# Danio rerio ArfGAP with SH3 domain, ankyrin repeat and PH domain 2a (asap2a)

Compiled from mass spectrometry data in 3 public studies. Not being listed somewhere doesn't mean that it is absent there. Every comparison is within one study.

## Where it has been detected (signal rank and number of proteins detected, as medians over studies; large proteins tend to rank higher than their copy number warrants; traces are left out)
- larval trunk	no. 1900 of 6800 (1 study)
- atrium	no. 3100 of 5300 (1 study)
- ventricle	no. 3400 of 5000 (1 study)
- embryo	no. 4800 of 7700 (1 study)